**RPB10 DNA-directed RNA polymerases I, II, and III subunit RPABC5 in Saccharomyces cerevisiae [P22139]**

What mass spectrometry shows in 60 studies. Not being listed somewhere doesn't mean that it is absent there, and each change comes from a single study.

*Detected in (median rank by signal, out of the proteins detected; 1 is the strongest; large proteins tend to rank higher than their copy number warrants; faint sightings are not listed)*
* colonies — #830 of 2500 (1 study)
* cultured cells — #1300 of 3300 (54 studies, middle half 890 to 1700)
* meiotic cells — #1500 of 2600 (1 study)

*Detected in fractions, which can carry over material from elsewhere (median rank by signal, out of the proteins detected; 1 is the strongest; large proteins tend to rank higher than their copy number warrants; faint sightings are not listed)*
* cultured cells, nucleus — #190 of 3300 (1 study)
* cultured cells, 24,000 g pellet — #360 of 3400 (1 study)
* cultured cells, 78,000 g pellet — #340 of 2800 (1 study)
* cultured cells, chromatin — #530 of 4300 (2 studies, 510 to 560)
* cultured cells, 12,000 g pellet — #490 of 3600 (1 study)
* cultured cells, 6,000 g pellet — #690 of 4000 (1 study)
* cultured cells, cytosol — #640 of 2600 (1 study)

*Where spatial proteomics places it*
* nucleus — yeast cells

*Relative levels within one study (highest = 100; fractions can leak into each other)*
* fractions of cultured cells: 24,000 g pellet 100, 78,000 g pellet 86, 12,000 g pellet 71, 6,000 g pellet 65, down to 3,000 g pellet 34

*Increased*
* whi2 deletion vs wild type [Saccharomyces cerevisiae P1 strain colonies grown 4 days on GMA medium]: 1.5x (n=3)
* psr1 psr2 double deletion vs wild type [Saccharomyces cerevisiae P1 strain colonies grown 4 days on GMA medium]: 1.5x (n=3)
* FAS2 promoter and 5' UTR swap vs wild type [baker's yeast cells]: 1.7x (n=4)

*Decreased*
* tunicamycin (4 h) vs untreated [wild-type Saccharomyces cerevisiae cells grown in SCD medium]: 1.6x (n=4)
* tunicamycin (4 h) vs untreated, in rpn4 deletion cells [wild-type Saccharomyces cerevisiae cells grown in SCD medium]: 1.6x (n=4)
* Zeocin vs untreated, in wild-type cells [chromatin fraction of alpha-factor G1-arrested Saccharomyces cerevisiae cells]: 2.1x (n=3)

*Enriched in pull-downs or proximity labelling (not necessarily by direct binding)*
* Mcm4-GFP pull-down vs untagged control, both untreated [GFP-trap pull-downs from Saccharomyces cerevisiae W303 cells]: 5.3x (n=4)